Title: Bos taurus Heme A synthase COX15 (COX15)

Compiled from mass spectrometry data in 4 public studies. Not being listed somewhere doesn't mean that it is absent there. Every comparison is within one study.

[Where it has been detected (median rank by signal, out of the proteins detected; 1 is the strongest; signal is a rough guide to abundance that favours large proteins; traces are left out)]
• myoblasts  rank 1600 of 4800 (1 study)
• kidney  rank 1900 of 5200 (1 study)
• arcuate nucleus  rank 2000 of 4300 (1 study)

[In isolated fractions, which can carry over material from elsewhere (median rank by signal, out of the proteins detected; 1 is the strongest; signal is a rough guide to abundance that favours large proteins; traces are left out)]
• heart, mitochondria  rank 540 of 3500 (1 study)